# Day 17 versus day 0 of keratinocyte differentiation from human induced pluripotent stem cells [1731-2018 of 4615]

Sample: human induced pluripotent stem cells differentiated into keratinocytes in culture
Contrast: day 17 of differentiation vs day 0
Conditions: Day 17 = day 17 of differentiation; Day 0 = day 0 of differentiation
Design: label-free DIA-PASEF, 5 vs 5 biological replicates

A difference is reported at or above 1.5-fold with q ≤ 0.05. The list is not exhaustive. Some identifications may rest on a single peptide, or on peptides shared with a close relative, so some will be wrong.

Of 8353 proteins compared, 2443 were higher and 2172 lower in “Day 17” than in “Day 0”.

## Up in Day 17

| gene | protein id | fold | same direction in |
| --- | --- | --- | --- |
| DGKQ | P52824 | 2.9× | 3/3 |
| STK17B | O94768 | 2.9× | 5/5 |
| SLC12A4 | Q9UP95 | 2.9× | 5/5 |
| SLC30A7 | Q8NEW0 | 2.9× | 5/5 |
| GGH | Q92820 | 2.9× | 5/5 |
| MATN2 | O00339 | 2.9× | 3/3 |
| SESN3 | P58005 | 2.9× | 5/5 |
| DHRS1 | Q96LJ7 | 2.9× | 5/5 |
| CRELD1 | Q96HD1 | 2.9× | 5/5 |
| TDRD7 | Q8NHU6 | 2.9× | 5/5 |
| CCDC93 | Q567U6 | 2.9× | 5/5 |
| AKR7A2 | O43488 | 2.9× | 5/5 |
| NMNAT1 | Q9HAN9 | 2.9× | 5/5 |
| PLEKHA1 | Q9HB21 | 2.9× | 5/5 |
| GNS | P15586 | 2.9× | 5/5 |
| USP20 | Q9Y2K6 | 2.9× | 2/2 |
| COL12A1 | Q99715 | 2.9× | 4/5 |
| CPA4 | Q9UI42 | 2.9× | 2/2 |
| PDLIM7 | Q9NR12 | 2.9× | 5/5 |
| HDAC6 | Q9UBN7 | 2.9× | 5/5 |
| IDS | P22304 | 2.9× | 3/3 |
| HADHA | P40939 | 2.8× | 5/5 |
| STT3B | Q8TCJ2 | 2.8× | 5/5 |
| RP2 | O75695 | 2.8× | 5/5 |
| PARVA | Q9NVD7 | 2.8× | 5/5 |
| AAK1 | Q2M2I8 | 2.8× | 5/5 |
| PHLDB3 | Q6NSJ2 | 2.8× | 2/2 |
| CTNNA2 | P26232 | 2.8× | 5/5 |
| PRDX5 | P30044 | 2.8× | 5/5 |
| AP1S1 | P61966 | 2.8× | 5/5 |
| STX7 | O15400 | 2.8× | 5/5 |
| ABCC10 | Q5T3U5 | 2.8× | 3/3 |
| APOL2 | Q9BQE5 | 2.8× | 5/5 |
| GYS1 | P13807 | 2.8× | 5/5 |
| SMARCD3 | Q6STE5 | 2.8× | 2/2 |
| RAB24 | Q969Q5 | 2.8× | 5/5 |
| CTTNBP2 | Q8WZ74 | 2.8× | 4/4 |
| SLC35A1 | P78382 | 2.8× | 5/5 |
| ASPH | Q12797 | 2.8× | 5/5 |
| RILPL1 | Q5EBL4 | 2.8× | 5/5 |
| SOS2 | Q07890 | 2.8× | 3/3 |
| TMEM43 | Q9BTV4 | 2.8× | 5/5 |
| CDK2 | P24941 | 2.8× | 5/5 |
| SUCO | Q9UBS9 | 2.8× | 4/4 |
| AKTIP | Q9H8T0 | 2.8× | 5/5 |
| ASAP1 | Q9ULH1 | 2.8× | 5/5 |
| MPRIP | Q6WCQ1 | 2.8× | 5/5 |
| HPS1 | Q92902 | 2.8× | 2/2 |
| USP47 | Q96K76 | 2.8× | 5/5 |
| MACROH2A1 | O75367 | 2.8× | 5/5 |
| FCHO2 | Q0JRZ9 | 2.8× | 5/5 |
| TMLHE | Q9NVH6 | 2.8× | 5/5 |
| KHNYN | O15037 | 2.8× | 5/5 |
| PBX2 | P40425 | 2.8× | 5/5 |
| ARHGEF17 | Q96PE2 | 2.8× | 5/5 |
| MB21D2 | Q8IYB1 | 2.8× | 5/5 |
| SOS1 | Q07889 | 2.8× | 5/5 |
| GYS2 | P54840 | 2.8× | 5/5 |
| INF2 | Q27J81 | 2.8× | 5/5 |
| TRAM1 | Q15629 | 2.8× | 5/5 |
| JAK1 | P23458 | 2.8× | 5/5 |
| SLC2A13 | Q96QE2 | 2.8× | 2/2 |
| ZNF185 | O15231 | 2.8× | 5/5 |
| CLDN7 | O95471 | 2.8× | 5/5 |
| MMP9 | P14780 | 2.8× | 2/2 |
| LRCH1 | Q9Y2L9 | 2.8× | 5/5 |
| FBN2 | P35556 | 2.8× | 5/5 |
| KLHL36 | Q8N4N3 | 2.8× | 4/4 |
| DOP1B | Q9Y3R5 | 2.8× | 5/5 |
| HIP1R | O75146 | 2.8× | 5/5 |
| RAB6A | P20340 | 2.7× | 5/5 |
| FBLIM1 | Q8WUP2 | 2.7× | 5/5 |
| ERGIC1 | Q969X5 | 2.7× | 5/5 |
| TM9SF1 | O15321 | 2.7× | 5/5 |
| PTPRF | P10586 | 2.7× | 5/5 |
| MAN2B1 | O00754 | 2.7× | 5/5 |
| EZR | P15311 | 2.7× | 5/5 |
| PARP4 | Q9UKK3 | 2.7× | 5/5 |
| CHST12 | Q9NRB3 | 2.7× | 3/3 |
| GIPC1 | O14908 | 2.7× | 5/5 |
| NT5DC3 | Q86UY8 | 2.7× | 5/5 |
| IFT70A | Q86WT1 | 2.7× | 4/4 |
| SEMA3A | Q14563 | 2.7× | 5/5 |
| TMX4 | Q9H1E5 | 2.7× | 5/5 |
| CA2 | P00918 | 2.7× | 5/5 |
| CLN3 | Q13286 | 2.7× | 4/4 |
| ENTPD4 | Q9Y227 | 2.7× | 5/5 |
| ITGA2 | P17301 | 2.7× | 5/5 |
| HK1 | P19367 | 2.7× | 5/5 |
| MFSD1 | Q9H3U5 | 2.7× | 5/5 |
| PRKAG1 | P54619 | 2.7× | 5/5 |
| OVCA2 | Q8WZ82 | 2.7× | 5/5 |
| ABCB8 | Q9NUT2 | 2.7× | 5/5 |
| CPNE8 | Q86YQ8 | 2.7× | 5/5 |
| TSPAN15 | O95858 | 2.7× | 3/3 |
| ATP11B | Q9Y2G3 | 2.7× | 5/5 |
| FUCA2 | Q9BTY2 | 2.7× | 5/5 |
| SPNS1 | Q9H2V7 | 2.7× | 5/5 |
| TRIM21 | P19474 | 2.7× | 5/5 |
| HACD2 | Q6Y1H2 | 2.7× | 5/5 |
| TPP1 | O14773 | 2.7× | 5/5 |
| MAST4 | O15021 | 2.7× | 4/4 |
| RAD23B | P54727 | 2.7× | 5/5 |
| TMEM115 | Q12893 | 2.7× | 5/5 |
| PLAU | P00749 | 2.7× | 5/5 |
| GOLGA3 | Q08378 | 2.7× | 5/5 |
| GLTP | Q9NZD2 | 2.7× | 5/5 |
| DSTN | P60981 | 2.7× | 5/5 |
| VAV2 | P52735 | 2.7× | 5/5 |
| GAS6 | Q14393 | 2.7× | 5/5 |
| PPTC7 | Q8NI37 | 2.7× | 5/5 |
| B4GALT1 | P15291 | 2.7× | 5/5 |
| TANGO2 | Q6ICL3 | 2.7× | 2/2 |
| GALC | P54803 | 2.7× | 5/5 |
| HEXA | P06865 | 2.7× | 5/5 |
| PLXNB1 | O43157 | 2.7× | 5/5 |
| DEGS1 | O15121 | 2.7× | 5/5 |
| P4HB | P07237 | 2.7× | 5/5 |
| PRR14 | Q9BWN1 | 2.7× | 2/2 |
| MPP7 | Q5T2T1 | 2.7× | 5/5 |
| CTSZ | Q9UBR2 | 2.7× | 5/5 |
| SLC25A24 | Q6NUK1 | 2.7× | 5/5 |
| RAB14 | P61106 | 2.6× | 5/5 |
| RTKN | Q9BST9 | 2.6× | 5/5 |
| FUNDC1 | Q8IVP5 | 2.6× | 4/5 |
| MICALL1 | Q8N3F8 | 2.6× | 5/5 |
| PIK3CA | P42336 | 2.6× | 5/5 |
| HEXB | P07686 | 2.6× | 5/5 |
| RAB22A | Q9UL26 | 2.6× | 5/5 |
| ABHD16A | O95870 | 2.6× | 5/5 |
| PLD3 | Q8IV08 | 2.6× | 5/5 |
| CAMK2G | Q13555 | 2.6× | 5/5 |
| NCOA7 | Q8NI08 | 2.6× | 5/5 |
| ACTR3 | P61158 | 2.6× | 5/5 |
| GALNT11 | Q8NCW6 | 2.6× | 4/4 |
| COMMD5 | Q9GZQ3 | 2.6× | 3/3 |
| TCP11L1 | Q9NUJ3 | 2.6× | 5/5 |
| SCRN2 | Q96FV2 | 2.6× | 5/5 |
| DBNL | Q9UJU6 | 2.6× | 5/5 |
| LAMP1 | P11279 | 2.6× | 5/5 |
| ACTR2 | P61160 | 2.6× | 5/5 |
| CAMKV | Q8NCB2 | 2.6× | 2/2 |
| LPAR1 | Q92633 | 2.6× | 3/3 |
| SPP1 | P10451 | 2.6× | 2/2 |

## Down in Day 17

| gene | protein id | fold | same direction in |
| --- | --- | --- | --- |
| ZNF3 | P17036 | 2.5× | 5/5 |
| UBE2T | Q9NPD8 | 2.5× | 5/5 |
| ZCCHC9 | Q8N567 | 2.5× | 5/5 |
| UTP25 | Q68CQ4 | 2.5× | 5/5 |
| TRMT112 | Q9UI30 | 2.5× | 5/5 |
| TSTD2 | Q5T7W7 | 2.5× | 3/3 |
| PARP1 | P09874 | 2.5× | 5/5 |
| BRD2 | P25440 | 2.5× | 5/5 |
| NSUN6 | Q8TEA1 | 2.5× | 5/5 |
| METTL1 | Q9UBP6 | 2.5× | 5/5 |
| ELAVL2 | Q12926 | 2.5× | 4/4 |
| FRAS1 | Q86XX4 | 2.5× | 5/5 |
| LARP1B | Q659C4 | 2.5× | 3/3 |
| PKMYT1 | Q99640 | 2.5× | 5/5 |
| OBI1 | Q5W0B1 | 2.5× | 4/4 |
| REXO4 | Q9GZR2 | 2.5× | 5/5 |
| DDX49 | Q9Y6V7 | 2.5× | 5/5 |
| MTFP1 | Q9UDX5 | 2.5× | 5/5 |
| CSTF2T | Q9H0L4 | 2.5× | 5/5 |
| MCMBP | Q9BTE3 | 2.5× | 5/5 |
| CHEK2 | O96017 | 2.5× | 5/5 |
| THAP11 | Q96EK4 | 2.5× | 5/5 |
| IFITM3 | Q01628 | 2.5× | 5/5 |
| CHD1L | Q86WJ1 | 2.5× | 5/5 |
| SGTB | Q96EQ0 | 2.5× | 5/5 |
| PRPS1 | P60891 | 2.5× | 5/5 |
| DYNC2I2 | Q96EX3 | 2.5× | 5/5 |
| GTPBP4 | Q9BZE4 | 2.5× | 5/5 |
| TMA16 | Q96EY4 | 2.5× | 5/5 |
| PRMT3 | O60678 | 2.5× | 5/5 |
| G3BP1 | Q13283 | 2.5× | 5/5 |
| TDRKH | Q9Y2W6 | 2.5× | 5/5 |
| ZNF121 | P58317 | 2.5× | 5/5 |
| AP3S2 | P59780 | 2.5× | 5/5 |
| PCGF2 | P35227 | 2.5× | 5/5 |
| RPAP2 | Q8IXW5 | 2.5× | 5/5 |
| ZNF202 | O95125 | 2.5× | 3/3 |
| SLC38A1 | Q9H2H9 | 2.5× | 5/5 |
| PUS1 | Q9Y606 | 2.5× | 5/5 |
| NOSIP | Q9Y314 | 2.5× | 5/5 |
| RBM3 | P98179 | 2.5× | 5/5 |
| RESF1 | Q9HCM1 | 2.5× | 3/3 |
| TANGO6 | Q9C0B7 | 2.5× | 5/5 |
| PDLIM3 | Q53GG5 | 2.5× | 5/5 |
| TCF7L1 | Q9HCS4 | 2.5× | 5/5 |
| RBM34 | P42696 | 2.5× | 5/5 |
| PAICS | P22234 | 2.5× | 5/5 |
| DDX31 | Q9H8H2 | 2.5× | 5/5 |
| ATG2A | Q2TAZ0 | 2.5× | 5/5 |
| SMC6 | Q96SB8 | 2.5× | 5/5 |
| VIM | P08670 | 2.5× | 5/5 |
| FADS2 | O95864 | 2.5× | 5/5 |
| PDXP | Q96GD0 | 2.5× | 5/5 |
| TSEN54 | Q7Z6J9 | 2.5× | 5/5 |
| BRIX1 | Q8TDN6 | 2.5× | 5/5 |
| BICD1 | Q96G01 | 2.5× | 5/5 |
| GRAMD1A | Q96CP6 | 2.5× | 5/5 |
| KMT2A | Q03164 | 2.5× | 5/5 |
| CTSV | O60911 | 2.5× | 5/5 |
| CDK1 | P06493 | 2.5× | 5/5 |
| WDR76 | Q9H967 | 2.5× | 5/5 |
| TTC27 | Q6P3X3 | 2.4× | 5/5 |
| GPN3 | Q9UHW5 | 2.4× | 5/5 |
| HELB | Q8NG08 | 2.4× | 4/4 |
| IMP4 | Q96G21 | 2.4× | 5/5 |
| ATPAF1 | Q5TC12 | 2.4× | 5/5 |
| BTF3 | P20290 | 2.4× | 5/5 |
| ZNF134 | P52741 | 2.4× | 5/5 |
| LSG1 | Q9H089 | 2.4× | 5/5 |
| RAD51C | O43502 | 2.4× | 3/3 |
| HSP90AB2P | Q58FF8 | 2.4× | 5/5 |
| GTF2I | P78347 | 2.4× | 5/5 |
| KIN | O60870 | 2.4× | 5/5 |
| PFKFB3 | Q16875 | 2.4× | 4/4 |
| LARGE2 | Q8N3Y3 | 2.4× | 5/5 |
| NBEA | Q8NFP9 | 2.4× | 5/5 |
| POLR1H | Q9P1U0 | 2.4× | 5/5 |
| UCK2 | Q9BZX2 | 2.4× | 5/5 |
| RBPMS | Q93062 | 2.4× | 5/5 |
| ZMYND8 | Q9ULU4 | 2.4× | 5/5 |
| HLTF | Q14527 | 2.4× | 5/5 |
| TONSL | Q96HA7 | 2.4× | 5/5 |
| NFYB | P25208 | 2.4× | 5/5 |
| HAUS1 | Q96CS2 | 2.4× | 5/5 |
| CADPS2 | Q86UW7 | 2.4× | 4/4 |
| DPYSL4 | O14531 | 2.4× | 5/5 |
| ORC5 | O43913 | 2.4× | 5/5 |
| ELAC2 | Q9BQ52 | 2.4× | 5/5 |
| RRP9 | O43818 | 2.4× | 5/5 |
| PALD1 | Q9ULE6 | 2.4× | 3/3 |
| FKBP5 | Q13451 | 2.4× | 5/5 |
| MGST1 | P10620 | 2.4× | 5/5 |
| LAMB4 | A4D0S4 | 2.4× | 2/2 |
| CENATAC | Q86UT8 | 2.4× | 5/5 |
| DPH1 | Q9BZG8 | 2.4× | 5/5 |
| IMPDH2 | P12268 | 2.4× | 5/5 |
| TRIR | Q9BQ61 | 2.4× | 5/5 |
| EIF1AX | P47813 | 2.4× | 5/5 |
| CEP55 | Q53EZ4 | 2.4× | 5/5 |
| CAMK1D | Q8IU85 | 2.4× | 3/3 |
| DNAH6 | Q9C0G6 | 2.4× | 4/4 |
| PRR14L | Q5THK1 | 2.4× | 4/4 |
| GPRASP2 | Q96D09 | 2.4× | 5/5 |
| GART | P22102 | 2.4× | 5/5 |
| RPLP2 | P05387 | 2.4× | 5/5 |
| SRSF6 | Q13247 | 2.4× | 5/5 |
| LRIG2 | O94898 | 2.4× | 5/5 |
| MTHFD2 | P13995 | 2.4× | 5/5 |
| MRTO4 | Q9UKD2 | 2.4× | 5/5 |
| GPC3 | P51654 | 2.4× | 5/5 |
| HAX1 | O00165 | 2.4× | 5/5 |
| DNAJC7 | Q99615 | 2.4× | 5/5 |
| EXOSC9 | Q06265 | 2.4× | 5/5 |
| ZNF106 | Q9H2Y7 | 2.4× | 5/5 |
| HAUS2 | Q9NVX0 | 2.4× | 5/5 |
| OGFOD1 | Q8N543 | 2.4× | 5/5 |
| GALNT5 | Q7Z7M9 | 2.4× | 4/5 |
| MTA1 | Q13330 | 2.4× | 5/5 |
| ADSL | P30566 | 2.4× | 5/5 |
| DHX36 | Q9H2U1 | 2.4× | 5/5 |
| IPO8 | O15397 | 2.4× | 5/5 |
| RFC3 | P40938 | 2.4× | 5/5 |
| SUPT16H | Q9Y5B9 | 2.4× | 5/5 |
| PSME3 | P61289 | 2.4× | 5/5 |
| NLN | Q9BYT8 | 2.4× | 5/5 |
| PNMA8A | Q86V59 | 2.4× | 5/5 |
| POLR1B | Q9H9Y6 | 2.4× | 5/5 |
| NME4 | O00746 | 2.4× | 5/5 |
| ORC4 | O43929 | 2.4× | 5/5 |
| LIN7A | O14910 | 2.4× | 5/5 |
| MTREX | P42285 | 2.4× | 5/5 |
| CBX5 | P45973 | 2.4× | 5/5 |
| KLHL7 | Q8IXQ5 | 2.4× | 5/5 |
| ANOS1 | P23352 | 2.4× | 5/5 |
| SIX4 | Q9UIU6 | 2.3× | 5/5 |
| NSD2 | O96028 | 2.3× | 5/5 |
| SHPRH | Q149N8 | 2.3× | 4/4 |
| WWP2 | O00308 | 2.3× | 5/5 |
| RPRD1A | Q96P16 | 2.3× | 5/5 |
| TTF1 | Q15361 | 2.3× | 5/5 |
| ARID3B | Q8IVW6 | 2.3× | 5/5 |
| LARP1 | Q6PKG0 | 2.3× | 5/5 |
| FUS | P35637 | 2.3× | 5/5 |
| DIMT1 | Q9UNQ2 | 2.3× | 5/5 |